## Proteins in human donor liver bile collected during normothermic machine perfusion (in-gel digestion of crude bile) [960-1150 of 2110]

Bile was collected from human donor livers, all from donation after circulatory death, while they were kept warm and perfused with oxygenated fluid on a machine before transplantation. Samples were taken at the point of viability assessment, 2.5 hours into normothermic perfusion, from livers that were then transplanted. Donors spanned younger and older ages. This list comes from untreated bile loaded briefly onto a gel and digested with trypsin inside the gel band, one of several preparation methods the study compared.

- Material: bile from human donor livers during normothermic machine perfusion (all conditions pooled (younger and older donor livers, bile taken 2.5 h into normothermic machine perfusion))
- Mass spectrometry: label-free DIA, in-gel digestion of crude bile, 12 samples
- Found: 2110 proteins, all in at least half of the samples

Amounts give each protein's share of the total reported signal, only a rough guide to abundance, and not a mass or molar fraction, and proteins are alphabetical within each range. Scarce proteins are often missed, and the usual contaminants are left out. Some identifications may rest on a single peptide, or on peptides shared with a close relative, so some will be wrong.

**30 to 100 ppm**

- ACE2
- ACP1
- ACSS2
- ACTR1B
- ADD2
- AEBP1
- AGO2
- AK2
- ALDH7A1
- ANKFY1
- ANP32A
- ANP32B
- AP2A1
- AP2B1
- AP2S1
- APOA5
- ARHGAP1
- ART4
- AZU1
- BAIAP2L1
- BCAP31
- BCHE
- BROX
- CA14
- CALD1
- CAST
- CD44
- CD9
- CES1P1
- CLEC3B
- CLTA
- COASY
- COL6A1
- COPS4
- CPNE1
- CRHBP
- CSE1L
- CSF1R
- CSNK2A1/CSNK2A3
- CSRP1
- CTBS
- CTTN
- CYB5A
- DBI
- DDB1
- DDX3X
- DIP2B
- DLST
- DNASE1L3
- DPP7
- EFNA1
- EHHADH
- EIF3CL/EIF3C
- EIF4A2
- EIF5A
- EML4
- ENOSF1
- ENPP7
- EPHB4
- ERP29
- F13A1
- FERMT3
- FRK
- FURIN
- GALK1
- GANAB
- GET3
- GLIPR2
- GLUL
- GMDS
- GNAI3
- GNAS
- GOT2
- GPC1
- H2AZ1/H2AZ2
- HADHA
- HAO1
- HDHD2
- HELZ
- HIBCH
- HMGB1
- HMGCS2
- HNRNPD
- HNRNPH1
- HNRNPU
- HPR
- HSPG2
- IGF2R
- IGFBP2
- IGFBP7
- IGHV1-18
- IGHV3-43
- IGKV1-5
- IGLV1-51
- ITCH
- JUP
- KARS1
- KRAS
- KYNU
- LAMP1
- LMNB2
- MAPRE1
- MCTS1
- ME1
- MGAT1
- MPP1
- MSRA
- MTAP
- MVP
- MYL6
- MYO1C
- MYO1D
- NACA
- NAP1L4
- NDRG2
- NID1
- NIT1
- NONO
- NPC2
- NSFL1C
- NUMB
- OPLAH
- PAK2
- PARVA
- PCK2
- PCYT2
- PDCD10
- PDXK
- PIDD1
- PLS1
- PPA1
- PPM1A
- PPP2CA
- PRKAA1
- PROM1
- PSMB8
- PSMC2
- PSMC3
- PSMC5
- PSMC6
- PVR
- PZP
- RAB10
- RAB21
- RAB8B
- RAD23A
- RAP1A
- RHOB
- RPL8
- RPS14
- RPS16
- RPS20
- RPS3
- RPS4X
- RRAS2
- RTN3
- RTN4RL2
- S100A10
- SARDH
- SBDS
- SCPEP1
- SDCBP
- SDCBP2
- SEC14L4
- SEC23A
- SEC24C
- SEPTIN9
- SIL1
- SLC15A1
- SLC25A3
- SPP2
- SRSF3
- STAT3
- SYCP2
- SYNCRIP
- TLN1
- TOLLIP
- TPM4
- TPSB2/TPSAB1
- TSN
- TTLL12
- TXNDC17
- TXNL1
- UBA2
- UBR4
- UQCRC1
- VAT1
- VIL1
- VPS35
- XPO1
- ZSWIM2